## MARCKS-related protein (Marcksl1) in Rattus norvegicus

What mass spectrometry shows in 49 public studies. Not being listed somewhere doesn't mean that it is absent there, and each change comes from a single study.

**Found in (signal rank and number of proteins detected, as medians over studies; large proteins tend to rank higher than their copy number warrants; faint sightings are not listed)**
- cortical neurons — no. 190 of 4700 (1 study)
- trigeminal ganglion — no. 430 of 4800 (1 study)
- heart primordium — no. 620 of 7200 (1 study)
- primitive heart tube — no. 710 of 7100 (1 study)
- INS-1 832/13 cells — no. 760 of 3200 (1 study)
- R28 cells — no. 1000 of 4200 (1 study)
- hippocampus — no. 1200 of 5200 (6 studies, 690 to 1900)
- blood — no. 760 of 1400 (1 study)
- brain — no. 1200 of 3300 (5 studies, 210 to 1800)
- visual cortex — no. 940 of 1900 (1 study)
- spinal cord — no. 1700 of 5500 (4 studies, 510 to 3500)
- cardiac fibroblasts — no. 1200 of 2800 (1 study)
- nucleus accumbens — no. 1800 of 5900 (2 studies, 1400 to 2200)
- glomerulus — no. 2000 of 6200 (1 study)
- testis — no. 1400 of 2900 (3 studies, 350 to 1500)
- cardiomyocytes — no. 1800 of 4000 (3 studies, 1000 to 2000)
- heart left ventricle — no. 1600 of 3300 (2 studies, 1200 to 2100)
- oligodendrocyte precursor cells — no. 1700 of 3400 (1 study)
- lateral septum — no. 1900 of 3800 (1 study)
- cerebellar white matter — no. 2200 of 4900 (1 study)
- neocortex — no. 1800 of 3300 (1 study)
- heart — no. 1800 of 3100 (2 studies, 870 to 2700)
- cultured neuronal cells — no. 2600 of 6300 (1 study)
- frontal cortex — no. 2800 of 6700 (1 study)
- medial amygdala — no. 2400 of 4500 (1 study)
- submandibular gland — no. 2800 of 4700 (1 study)
- medial prefrontal cortex — no. 2700 of 4500 (1 study)
- kidney tubules — no. 3500 of 5900 (1 study)
- neurointermediate lobe of pituitary — no. 3800 of 7000 (1 study)
- bone marrow mesenchymal stromal cells — no. 3900 of 7300 (1 study)
- atrial cardiomyocytes — no. 3100 of 4400 (1 study)

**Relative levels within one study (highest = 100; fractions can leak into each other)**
- testis 100, lung 18, kidney 12
- microvascular fragment spheroids 100, tumor cell spheroids 47, angiotumoroids 43

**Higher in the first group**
- hippocampus of 8.5-month-old male rats; NHE6 knockout vs wild type: 2.1× (n=7)
- neonatal rat ventricular myocytes in culture; Tbx18 transduction vs GFP transduction: 1.8× (n=5)
- rat PC12 cells (total cell lysate); ATG5 knockout vs wild type: 1.6× (n=3)

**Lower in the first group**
- angiotumoroids of primary rat breast tumor cells co-cultured with adipose-derived microvascular fragments in low-attachment culture vs spheroids of rat adipose-derived microvascular fragments grown in low-attachment culture; angiotumoroid (tumor cells plus microvascular fragments) vs microvascular fragment spheroid: 2.2× (n=4)

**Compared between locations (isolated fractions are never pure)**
- Rattus norvegicus; cardiac fibroblasts vs cardiomyocytes: 2.1× higher (n=3)
- femoral bone tissue of rats; defect callus with scaffold vs contralateral bone, diabetic rats, 21 days: 3.2× higher (n=4)
- Rattus norvegicus; tubules vs glomeruli, after ex vivo perifusion: 3.1× lower (n=3)
- Rattus norvegicus; testis vs liver, both fresh frozen: 25× higher (n=4)
- Rattus norvegicus; testis vs kidney: 8.1× higher (n=4)

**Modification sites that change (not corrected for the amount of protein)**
- S101 phosphorylation (Q9EPH2): differentiated rat L6 myotubes; DNP vs untreated: 3× lower (n=4)
- S101 phosphorylation (Q9EPH2): differentiated rat L6 myotubes; TPA vs untreated: 20× higher (n=3)
- S104 phosphorylation (Q9EPH2): differentiated rat L6 myotubes; DNP vs untreated: 3.5× lower (n=4)
- S104 phosphorylation (Q9EPH2): differentiated rat L6 myotubes; TPA vs untreated: 18× higher (n=3)